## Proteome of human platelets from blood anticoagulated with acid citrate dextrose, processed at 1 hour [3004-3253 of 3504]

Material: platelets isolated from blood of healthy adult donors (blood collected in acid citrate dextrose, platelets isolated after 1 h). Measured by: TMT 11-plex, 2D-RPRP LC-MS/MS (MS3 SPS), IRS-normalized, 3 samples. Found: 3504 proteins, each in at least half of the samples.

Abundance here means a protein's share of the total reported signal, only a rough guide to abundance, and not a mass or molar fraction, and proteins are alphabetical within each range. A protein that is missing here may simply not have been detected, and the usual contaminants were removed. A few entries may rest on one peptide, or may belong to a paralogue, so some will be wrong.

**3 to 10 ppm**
{"symbol": "ACOT1", "accession": "Q86TX2", "description": "Acyl-coenzyme A thioesterase 1"}
{"symbol": "APOO", "accession": "Q9BUR5", "description": "MICOS complex subunit MIC26"}
{"symbol": "ATXN2", "accession": "Q99700", "description": "Ataxin-2"}
{"symbol": "C1S", "accession": "P09871", "description": "Complement C1s subcomponent"}
{"symbol": "DAGLB", "accession": "Q8NCG7", "description": "Diacylglycerol lipase-beta"}
{"symbol": "EIF4ENIF1", "accession": "Q9NRA8", "description": "Eukaryotic translation initiation factor 4E transporter"}
{"symbol": "GCC2", "accession": "Q8IWJ2", "description": "GRIP and coiled-coil domain-containing protein 2"}
{"symbol": "GGA1", "accession": "Q9UJY5", "description": "ADP-ribosylation factor-binding protein GGA1"}
{"symbol": "IL17RA", "accession": "Q96F46", "description": "Interleukin-17 receptor A"}
{"symbol": "IRF3", "accession": "Q14653", "description": "Interferon regulatory factor 3"}
{"symbol": "LACTB2", "accession": "Q53H82", "description": "Endoribonuclease LACTB2"}
{"symbol": "LDAH", "accession": "Q9H6V9", "description": "Lipid droplet-associated hydrolase"}
{"symbol": "MAPKAP1", "accession": "Q9BPZ7", "description": "Target of rapamycin complex 2 subunit MAPKAP1"}
{"symbol": "MBOAT7", "accession": "Q96N66", "description": "Membrane-bound acylglycerophosphatidylinositol O-acyltransferase MBOAT7"}
{"symbol": "MIA2", "accession": "Q96PC5", "description": "Melanoma inhibitory activity protein 2"}
{"symbol": "MRPL39", "accession": "Q9NYK5", "description": "Large ribosomal subunit protein mL39"}
{"symbol": "MRPL58", "accession": "Q14197", "description": "Large ribosomal subunit protein mL62"}
{"symbol": "NF2", "accession": "P35240", "description": "Merlin"}
{"symbol": "PARP12", "accession": "Q9H0J9", "description": "Protein mono-ADP-ribosyltransferase PARP12"}
{"symbol": "PDE6D", "accession": "O43924", "description": "Retinal rod rhodopsin-sensitive cGMP 3',5'-cyclic phosphodiesterase subunit delta"}
{"symbol": "PPCDC", "accession": "Q96CD2", "description": "Phosphopantothenoylcysteine decarboxylase"}
{"symbol": "PSPH", "accession": "P78330", "description": "Phosphoserine phosphatase"}
{"symbol": "RAB3IP", "accession": "Q96QF0", "description": "Rab-3A-interacting protein"}
{"symbol": "RALGAPB", "accession": "Q86X10", "description": "Ral GTPase-activating protein subunit beta"}
{"symbol": "RNF214", "accession": "Q8ND24", "description": "RING finger protein 214"}
{"symbol": "SEC63", "accession": "Q9UGP8", "description": "Translocation protein SEC63 homolog"}
{"symbol": "SNX30", "accession": "Q5VWJ9", "description": "Sorting nexin-30"}
{"symbol": "SYPL1", "accession": "Q16563", "description": "Synaptophysin-like protein 1"}
{"symbol": "TAX1BP3", "accession": "O14907", "description": "Tax1-binding protein 3"}
{"symbol": "TRMT10C", "accession": "Q7L0Y3", "description": "tRNA methyltransferase 10 homolog C"}
{"symbol": "TUBA1B", "accession": "P68363", "description": "Tubulin alpha-1B chain"}
{"symbol": "TWF1", "accession": "Q12792", "description": "Twinfilin-1"}
{"symbol": "USP10", "accession": "Q14694", "description": "Ubiquitin carboxyl-terminal hydrolase 10"}

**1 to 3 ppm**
{"gene": "ABL1", "accession": "P00519", "protein": "Tyrosine-protein kinase ABL1"}
{"gene": "ACACA", "accession": "Q13085", "protein": "Acetyl-CoA carboxylase 1"}
{"gene": "AGO2", "accession": "Q9UKV8", "protein": "Protein argonaute-2"}
{"gene": "AHNAK2", "accession": "Q8IVF2", "protein": "Protein AHNAK2"}
{"gene": "ALDH1L2", "accession": "Q3SY69", "protein": "Mitochondrial 10-formyltetrahydrofolate dehydrogenase"}
{"gene": "ANG", "accession": "P03950", "protein": "Angiogenin"}
{"gene": "ANK2", "accession": "Q01484", "protein": "Ankyrin-2"}
{"gene": "ANKRD27", "accession": "Q96NW4", "protein": "Ankyrin repeat domain-containing protein 27"}
{"gene": "AP4B1", "accession": "Q9Y6B7", "protein": "AP-4 complex subunit beta-1"}
{"gene": "APOBEC3C", "accession": "Q9NRW3", "protein": "DNA dC->dU-editing enzyme APOBEC-3C"}
{"gene": "ARFRP1", "accession": "Q13795", "protein": "ADP-ribosylation factor-related protein 1"}
{"gene": "ARHGEF6", "accession": "Q15052", "protein": "Rho guanine nucleotide exchange factor 6"}
{"gene": "ARIH2", "accession": "O95376", "protein": "E3 ubiquitin-protein ligase ARIH2"}
{"gene": "ARMC1", "accession": "Q9NVT9", "protein": "Armadillo repeat-containing protein 1"}
{"gene": "ATG4B", "accession": "Q9Y4P1", "protein": "Cysteine protease ATG4B"}
{"gene": "ATP11A", "accession": "P98196", "protein": "Phospholipid-transporting ATPase IH"}
{"gene": "BAD", "accession": "Q92934", "protein": "Bcl2-associated agonist of cell death"}
{"gene": "BAG2", "accession": "O95816", "protein": "BAG family molecular chaperone regulator 2"}
{"gene": "BCS1L", "accession": "Q9Y276", "protein": "Mitochondrial chaperone BCS1"}
{"gene": "BECN1", "accession": "Q14457", "protein": "Beclin-1"}
{"gene": "BLOC1S2", "accession": "Q6QNY1", "protein": "Biogenesis of lysosome-related organelles complex 1 subunit 2"}
{"gene": "BRAF", "accession": "P15056", "protein": "Serine/threonine-protein kinase B-raf"}
{"gene": "BTN3A2", "accession": "P78410", "protein": "Butyrophilin subfamily 3 member A2"}
{"gene": "C2orf76", "accession": "Q3KRA6", "protein": "UPF0538 protein C2orf76"}
{"gene": "CAMP", "accession": "P49913", "protein": "Cathelicidin antimicrobial peptide"}
{"gene": "CAND2", "accession": "O75155", "protein": "Cullin-associated NEDD8-dissociated protein 2"}
{"gene": "CARD19", "accession": "Q96LW7", "protein": "Caspase recruitment domain-containing protein 19"}
{"gene": "CCM2", "accession": "Q9BSQ5", "protein": "Cerebral cavernous malformations 2 protein"}
{"gene": "CCRL2", "accession": "O00421", "protein": "C-C chemokine receptor-like 2"}
{"gene": "CDC42BPA", "accession": "Q5VT25", "protein": "Serine/threonine-protein kinase MRCK alpha"}
{"gene": "CDK5", "accession": "Q00535", "protein": "Cyclin-dependent kinase 5"}
{"gene": "CHCHD4", "accession": "Q8N4Q1", "protein": "Mitochondrial intermembrane space import and assembly protein 40"}
{"gene": "CHP1", "accession": "Q99653", "protein": "Calcineurin B homologous protein 1"}
{"gene": "CHST12", "accession": "Q9NRB3", "protein": "Carbohydrate sulfotransferase 12"}
{"gene": "CIAO1", "accession": "O76071", "protein": "Probable cytosolic iron-sulfur protein assembly protein CIAO1"}
{"gene": "CLPB", "accession": "Q9H078", "protein": "Mitochondrial disaggregase"}
{"gene": "CNN1", "accession": "P51911", "protein": "Calponin-1"}
{"gene": "CNOT3", "accession": "O75175", "protein": "CCR4-NOT transcription complex subunit 3"}
{"gene": "COA3", "accession": "Q9Y2R0", "protein": "Cytochrome c oxidase assembly factor 3 homolog, mitochondrial"}
{"gene": "COLGALT1", "accession": "Q8NBJ5", "protein": "Procollagen galactosyltransferase 1"}
{"gene": "COMMD10", "accession": "Q9Y6G5", "protein": "COMM domain-containing protein 10"}
{"gene": "COMMD9", "accession": "Q9P000", "protein": "COMM domain-containing protein 9"}
{"gene": "COPS7B", "accession": "Q9H9Q2", "protein": "COP9 signalosome complex subunit 7b"}
{"gene": "COPZ1", "accession": "P61923", "protein": "Coatomer subunit zeta-1"}
{"gene": "CORO7", "accession": "P57737", "protein": "Coronin-7"}
{"gene": "CSNK1G1", "accession": "Q9HCP0", "protein": "Casein kinase I isoform gamma-1"}
{"gene": "CSNK1G3", "accession": "Q9Y6M4", "protein": "Casein kinase I isoform gamma-3"}
{"gene": "CTIF", "accession": "O43310", "protein": "CBP80/20-dependent translation initiation factor"}
{"gene": "CTSG", "accession": "P08311", "protein": "Cathepsin G"}
{"gene": "CUTA", "accession": "O60888", "protein": "Protein CutA"}
{"gene": "CXCL2", "accession": "P19875", "protein": "C-X-C motif chemokine 2"}
{"gene": "DCK", "accession": "P27707", "protein": "Deoxycytidine kinase"}
{"gene": "DDI2", "accession": "Q5TDH0", "protein": "Protein DDI1 homolog 2"}
{"gene": "DHX36", "accession": "Q9H2U1", "protein": "ATP-dependent DNA/RNA helicase DHX36"}
{"gene": "DHX9", "accession": "Q08211", "protein": "ATP-dependent RNA helicase A"}
{"gene": "DICER1", "accession": "Q9UPY3", "protein": "Endoribonuclease Dicer"}
{"gene": "DNAJC6", "accession": "O75061", "protein": "Auxilin"}
{"gene": "DOCK1", "accession": "Q14185", "protein": "Dedicator of cytokinesis protein 1"}
{"gene": "DUT", "accession": "P33316", "protein": "Deoxyuridine 5'-triphosphate nucleotidohydrolase, mitochondrial"}
{"gene": "EHBP1", "accession": "Q8NDI1", "protein": "EH domain-binding protein 1"}
{"gene": "EI24", "accession": "O14681", "protein": "Etoposide-induced protein 2.4 homolog"}
{"gene": "EIF1AY", "accession": "O14602", "protein": "Eukaryotic translation initiation factor 1A, Y-chromosomal"}
{"gene": "EIF1B", "accession": "O60739", "protein": "Eukaryotic translation initiation factor 1b"}
{"gene": "EIF4E2", "accession": "O60573", "protein": "Eukaryotic translation initiation factor 4E type 2"}
{"gene": "ERG28", "accession": "Q9UKR5", "protein": "Ergosterol biosynthetic protein 28 homolog"}
{"gene": "FAHD1", "accession": "Q6P587", "protein": "Oxaloacetate tautomerase FAHD1, mitochondrial"}
{"gene": "FAM210A", "accession": "Q96ND0", "protein": "Protein FAM210A"}
{"gene": "FLAD1", "accession": "Q8NFF5", "protein": "FAD synthase"}
{"gene": "FTL", "accession": "P02792", "protein": "Ferritin light chain"}
{"gene": "FXN", "accession": "Q16595", "protein": "Frataxin, mitochondrial"}
{"gene": "FYCO1", "accession": "Q9BQS8", "protein": "FYVE and coiled-coil domain-containing protein 1"}
{"gene": "GCDH", "accession": "Q92947", "protein": "Glutaryl-CoA dehydrogenase, mitochondrial"}
{"gene": "GLRX5", "accession": "Q86SX6", "protein": "Glutaredoxin-related protein 5, mitochondrial"}
{"gene": "GRN", "accession": "P28799", "protein": "Progranulin"}
{"gene": "H1-4", "accession": "P10412", "protein": "Histone H1.4"}
{"gene": "H2AX", "accession": "P16104", "protein": "Histone H2AX"}
{"gene": "HDHD5", "accession": "Q9BXW7", "protein": "Haloacid dehalogenase-like hydrolase domain-containing 5"}
{"gene": "HEATR1", "accession": "Q9H583", "protein": "HEAT repeat-containing protein 1"}
{"gene": "HINT3", "accession": "Q9NQE9", "protein": "Adenosine 5'-monophosphoramidase HINT3"}
{"gene": "HIP1R", "accession": "O75146", "protein": "Huntingtin-interacting protein 1-related protein"}
{"gene": "HNRNPA1", "accession": "P09651", "protein": "Heterogeneous nuclear ribonucleoprotein A1"}
{"gene": "HNRNPA3", "accession": "P51991", "protein": "Heterogeneous nuclear ribonucleoprotein A3"}
{"gene": "HNRNPC", "accession": "P07910", "protein": "Heterogeneous nuclear ribonucleoproteins C1/C2"}
{"gene": "HNRNPH3", "accession": "P31942", "protein": "Heterogeneous nuclear ribonucleoprotein H3"}
{"gene": "HOMER2", "accession": "Q9NSB8", "protein": "Homer protein homolog 2"}
{"gene": "HSPA1L", "accession": "P34931", "protein": "Heat shock 70 kDa protein 1-like"}
{"gene": "HSPBP1", "accession": "Q9NZL4", "protein": "Hsp70-binding protein 1"}
{"gene": "HYI", "accession": "Q5T013", "protein": "Putative hydroxypyruvate isomerase"}
{"gene": "IFT25", "accession": "Q9Y547", "protein": "Intraflagellar transport protein 25 homolog"}
{"gene": "IFT27", "accession": "Q9BW83", "protein": "Intraflagellar transport protein 27 homolog"}
{"gene": "IGF2", "accession": "P01344", "protein": "Insulin-like growth factor 2"}
{"gene": "IGFALS", "accession": "P35858", "protein": "Insulin-like growth factor-binding protein complex acid labile subunit"}
{"gene": "IGFBP3", "accession": "P17936", "protein": "Insulin-like growth factor-binding protein 3"}
{"gene": "IGLV3-9", "accession": "A0A075B6K5", "protein": "Immunoglobulin lambda variable 3-9"}
{"gene": "INPP4A", "accession": "Q96PE3", "protein": "Inositol polyphosphate-4-phosphatase type I A"}
{"gene": "IRAK3", "accession": "Q9Y616", "protein": "Interleukin-1 receptor-associated kinase 3"}
{"gene": "JAGN1", "accession": "Q8N5M9", "protein": "Protein jagunal homolog 1"}
{"gene": "KCNA3", "accession": "P22001", "protein": "Potassium voltage-gated channel subfamily A member 3"}
{"gene": "KDSR", "accession": "Q06136", "protein": "3-ketodihydrosphingosine reductase"}
{"gene": "LANCL3", "accession": "Q6ZV70", "protein": "LanC-like protein 3"}
{"gene": "LBP", "accession": "P18428", "protein": "Lipopolysaccharide-binding protein"}
{"gene": "LGALS7", "accession": "P47929", "protein": "Galectin-7"}
{"gene": "LHPP", "accession": "Q9H008", "protein": "Phospholysine phosphohistidine inorganic pyrophosphate phosphatase"}
{"gene": "LMAN2L", "accession": "Q9H0V9", "protein": "VIP36-like protein"}
{"gene": "LPCAT1", "accession": "Q8NF37", "protein": "Lysophosphatidylcholine acyltransferase 1"}
{"gene": "LRCH1", "accession": "Q9Y2L9", "protein": "Leucine-rich repeat and calponin homology domain-containing protein 1"}
{"gene": "LSM12", "accession": "Q3MHD2", "protein": "Protein LSM12"}
{"gene": "LYRM4", "accession": "Q9HD34", "protein": "LYR motif-containing protein 4"}
{"gene": "LYSMD3", "accession": "Q7Z3D4", "protein": "LysM and putative peptidoglycan-binding domain-containing protein 3"}
{"gene": "LZTFL1", "accession": "Q9NQ48", "protein": "Leucine zipper transcription factor-like protein 1"}
{"gene": "MAP2K6", "accession": "P52564", "protein": "Dual specificity mitogen-activated protein kinase kinase 6"}
{"gene": "MAP3K2", "accession": "Q9Y2U5", "protein": "Mitogen-activated protein kinase kinase kinase 2"}
{"gene": "MFSD6", "accession": "Q6ZSS7", "protein": "Major facilitator superfamily domain-containing protein 6"}
{"gene": "MGAT1", "accession": "P26572", "protein": "Alpha-1,3-mannosyl-glycoprotein 2-beta-N-acetylglucosaminyltransferase"}
{"gene": "MGAT5", "accession": "Q09328", "protein": "Alpha-1,6-mannosylglycoprotein 6-beta-N-acetylglucosaminyltransferase A"}
{"gene": "MIF4GD", "accession": "A9UHW6", "protein": "MIF4G domain-containing protein"}
{"gene": "MPO", "accession": "P05164", "protein": "Myeloperoxidase"}
{"gene": "MRPL44", "accession": "Q9H9J2", "protein": "Large ribosomal subunit protein mL44"}
{"gene": "MRPL47", "accession": "Q9HD33", "protein": "Large ribosomal subunit protein uL29m"}
{"gene": "MRS2", "accession": "Q9HD23", "protein": "Magnesium transporter MRS2 homolog, mitochondrial"}
{"gene": "MSRB3", "accession": "Q8IXL7", "protein": "Methionine-R-sulfoxide reductase B3"}
{"gene": "MT-CO1", "accession": "P00395", "protein": "Cytochrome c oxidase subunit 1"}
{"gene": "MTX2", "accession": "O75431", "protein": "Metaxin-2"}
{"gene": "MYG1", "accession": "Q9HB07", "protein": "MYG1 exonuclease"}
{"gene": "MYO1G", "accession": "B0I1T2", "protein": "Unconventional myosin-Ig"}
{"gene": "NAPB", "accession": "Q9H115", "protein": "Beta-soluble NSF attachment protein"}
{"gene": "NDUFB3", "accession": "O43676", "protein": "NADH dehydrogenase [ubiquinone] 1 beta subcomplex subunit 3"}
{"gene": "NDUFC2", "accession": "O95298", "protein": "NADH dehydrogenase [ubiquinone] 1 subunit C2"}
{"gene": "NDUFS7", "accession": "O75251", "protein": "NADH dehydrogenase [ubiquinone] iron-sulfur protein 7, mitochondrial"}
{"gene": "NDUFS8", "accession": "O00217", "protein": "NADH dehydrogenase [ubiquinone] iron-sulfur protein 8, mitochondrial"}
{"gene": "NFAT5", "accession": "O94916", "protein": "Nuclear factor of activated T-cells 5"}
{"gene": "NFKB2", "accession": "Q00653", "protein": "Nuclear factor NF-kappa-B p100 subunit"}
{"gene": "NONO", "accession": "Q15233", "protein": "Non-POU domain-containing octamer-binding protein"}
{"gene": "NPEPL1", "accession": "Q8NDH3", "protein": "Probable aminopeptidase NPEPL1"}
{"gene": "NUDT1", "accession": "P36639", "protein": "Oxidized purine nucleoside triphosphate hydrolase"}
{"gene": "NUDT21", "accession": "O43809", "protein": "Cleavage and polyadenylation specificity factor subunit 5"}
{"gene": "NUDT9", "accession": "Q9BW91", "protein": "ADP-ribose pyrophosphatase, mitochondrial"}
{"gene": "NUP93", "accession": "Q8N1F7", "protein": "Nuclear pore complex protein Nup93"}
{"gene": "OSGEP", "accession": "Q9NPF4", "protein": "tRNA N6-adenosine threonylcarbamoyltransferase"}
{"gene": "P2RY1", "accession": "P47900", "protein": "P2Y purinoceptor 1"}
{"gene": "P2RY12", "accession": "Q9H244", "protein": "P2Y purinoceptor 12"}
{"gene": "PANK2", "accession": "Q9BZ23", "protein": "Pantothenate kinase 2, mitochondrial"}
{"gene": "PCBP3", "accession": "P57721", "protein": "Poly(rC)-binding protein 3"}
{"gene": "PDCD4", "accession": "Q53EL6", "protein": "Programmed cell death protein 4"}
{"gene": "PDGFD", "accession": "Q9GZP0", "protein": "Platelet-derived growth factor D"}
{"gene": "PFDN4", "accession": "Q9NQP4", "protein": "Prefoldin subunit 4"}
{"gene": "PHYKPL", "accession": "Q8IUZ5", "protein": "5-phosphohydroxy-L-lysine phospho-lyase"}
{"gene": "PIN4", "accession": "Q9Y237", "protein": "Peptidyl-prolyl cis-trans isomerase NIMA-interacting 4"}
{"gene": "PIP4P1", "accession": "Q86T03", "protein": "Type 1 phosphatidylinositol 4,5-bisphosphate 4-phosphatase"}
{"gene": "PLOD3", "accession": "O60568", "protein": "Multifunctional procollagen lysine hydroxylase and glycosyltransferase LH3"}
{"gene": "POFUT1", "accession": "Q9H488", "protein": "GDP-fucose protein O-fucosyltransferase 1"}
{"gene": "PPP6R2", "accession": "O75170", "protein": "Serine/threonine-protein phosphatase 6 regulatory subunit 2"}
{"gene": "PRAF2", "accession": "O60831", "protein": "PRA1 family protein 2"}
{"gene": "PRTN3", "accession": "P24158", "protein": "Myeloblastin"}
{"gene": "PSME4", "accession": "Q14997", "protein": "Proteasome activator complex subunit 4"}
{"gene": "PTBP3", "accession": "O95758", "protein": "Polypyrimidine tract-binding protein 3"}
{"gene": "PTPRF", "accession": "P10586", "protein": "Receptor-type tyrosine-protein phosphatase F"}
{"gene": "RAB20", "accession": "Q9NX57", "protein": "Ras-related protein Rab-20"}
{"gene": "RAB3D", "accession": "O95716", "protein": "Ras-related protein Rab-3D"}
{"gene": "RAB9A", "accession": "P51151", "protein": "Ras-related protein Rab-9A"}
{"gene": "RABEP2", "accession": "Q9H5N1", "protein": "Rab GTPase-binding effector protein 2"}
{"gene": "RABGAP1L", "accession": "Q5R372", "protein": "Rab GTPase-activating protein 1-like"}
{"gene": "RABIF", "accession": "P47224", "protein": "Guanine nucleotide exchange factor MSS4"}
{"gene": "RACK1", "accession": "P63244", "protein": "Small ribosomal subunit protein RACK1"}
{"gene": "RANGAP1", "accession": "P46060", "protein": "Ran GTPase-activating protein 1"}
{"gene": "RECK", "accession": "O95980", "protein": "Reversion-inducing cysteine-rich protein with Kazal motifs"}
{"gene": "REEP3", "accession": "Q6NUK4", "protein": "Receptor expression-enhancing protein 3"}
{"gene": "RFT1", "accession": "Q96AA3", "protein": "Man(5)GlcNAc(2)-PP-dolichol translocation protein RFT1"}
{"gene": "RHBDD1", "accession": "Q8TEB9", "protein": "Rhomboid-related protein 4"}
{"gene": "RMDN3", "accession": "Q96TC7", "protein": "Regulator of microtubule dynamics protein 3"}
{"gene": "RNF7", "accession": "Q9UBF6", "protein": "RING-box protein 2"}
{"gene": "RPS4X", "accession": "P62701", "protein": "Small ribosomal subunit protein eS4, X isoform"}
{"gene": "RPTOR", "accession": "Q8N122", "protein": "Regulatory-associated protein of mTOR"}
{"gene": "SCARB2", "accession": "Q14108", "protein": "Lysosome membrane protein 2"}
{"gene": "SCFD2", "accession": "Q8WU76", "protein": "Sec1 family domain-containing protein 2"}
{"gene": "SCLY", "accession": "Q96I15", "protein": "Selenocysteine lyase"}
{"gene": "SEC14L5", "accession": "O43304", "protein": "SEC14-like protein 5"}
{"gene": "SERPIND1", "accession": "P05546", "protein": "Heparin cofactor 2"}
{"gene": "SHANK1", "accession": "Q9Y566", "protein": "SH3 and multiple ankyrin repeat domains protein 1"}
{"gene": "SLC12A2", "accession": "P55011", "protein": "Solute carrier family 12 member 2"}
{"gene": "SLC30A7", "accession": "Q8NEW0", "protein": "Zinc transporter 7"}
{"gene": "SLC35D3", "accession": "Q5M8T2", "protein": "Solute carrier family 35 member D3"}
{"gene": "SLC35E1", "accession": "Q96K37", "protein": "Solute carrier family 35 member E1"}
{"gene": "SPR", "accession": "P35270", "protein": "Sepiapterin reductase"}
{"gene": "SPTLC2", "accession": "O15270", "protein": "Serine palmitoyltransferase 2"}
{"gene": "SSH1", "accession": "Q8WYL5", "protein": "Protein phosphatase Slingshot homolog 1"}
{"gene": "STUM", "accession": "Q69YW2", "protein": "Protein stum homolog"}
{"gene": "SURF1", "accession": "Q15526", "protein": "Surfeit locus protein 1"}
{"gene": "TAB2", "accession": "Q9NYJ8", "protein": "TGF-beta-activated kinase 1 and MAP3K7-binding protein 2"}
{"gene": "TAOK2", "accession": "Q9UL54", "protein": "Serine/threonine-protein kinase TAO2"}
{"gene": "TBCK", "accession": "Q8TEA7", "protein": "TBC domain-containing protein kinase-like protein"}
{"gene": "TES", "accession": "Q9UGI8", "protein": "Testin"}
{"gene": "TIMM13", "accession": "Q9Y5L4", "protein": "Mitochondrial import inner membrane translocase subunit Tim13"}
{"gene": "TIMM50", "accession": "Q3ZCQ8", "protein": "Mitochondrial import inner membrane translocase subunit TIM50"}
{"gene": "TMEM245", "accession": "Q9H330", "protein": "Transmembrane protein 245"}
{"gene": "TMTC3", "accession": "Q6ZXV5", "protein": "Protein O-mannosyl-transferase TMTC3"}
{"gene": "TNIP1", "accession": "Q15025", "protein": "TNFAIP3-interacting protein 1"}
{"gene": "TPRKB", "accession": "Q9Y3C4", "protein": "EKC/KEOPS complex subunit TPRKB"}
{"gene": "TRAPPC10", "accession": "P48553", "protein": "Trafficking protein particle complex subunit 10"}
{"gene": "TTC5", "accession": "Q8N0Z6", "protein": "Tetratricopeptide repeat protein 5"}
{"gene": "TUBAL3", "accession": "A6NHL2", "protein": "Tubulin alpha chain-like 3"}
{"gene": "TUBB6", "accession": "Q9BUF5", "protein": "Tubulin beta-6 chain"}
{"gene": "UAP1L1", "accession": "Q3KQV9", "protein": "UDP-N-acetylhexosamine pyrophosphorylase-like protein 1"}
{"gene": "UBAC2", "accession": "Q8NBM4", "protein": "Ubiquitin-associated domain-containing protein 2"}
{"gene": "UBE2R2", "accession": "Q712K3", "protein": "Ubiquitin-conjugating enzyme E2 R2"}
{"gene": "UBE3B", "accession": "Q7Z3V4", "protein": "Ubiquitin-protein ligase E3B"}
{"gene": "UNK", "accession": "Q9C0B0", "protein": "RING finger protein unkempt homolog"}
{"gene": "UXS1", "accession": "Q8NBZ7", "protein": "UDP-glucuronic acid decarboxylase 1"}
{"gene": "VNN1", "accession": "O95497", "protein": "Pantetheinase"}
{"gene": "VPS26A", "accession": "O75436", "protein": "Vacuolar protein sorting-associated protein 26A"}
{"gene": "VPS37B", "accession": "Q9H9H4", "protein": "Vacuolar protein sorting-associated protein 37B"}
{"gene": "WASHC3", "accession": "Q9Y3C0", "protein": "WASH complex subunit 3"}
{"gene": "XYLB", "accession": "O75191", "protein": "Xylulose kinase"}
{"gene": "YARS2", "accession": "Q9Y2Z4", "protein": "Tyrosine--tRNA ligase, mitochondrial"}
{"gene": "ZDHHC20", "accession": "Q5W0Z9", "protein": "Palmitoyltransferase ZDHHC20"}
{"gene": "ZDHHC5", "accession": "Q9C0B5", "protein": "Palmitoyltransferase ZDHHC5"}
{"gene": "ZNRF2", "accession": "Q8NHG8", "protein": "E3 ubiquitin-protein ligase ZNRF2"}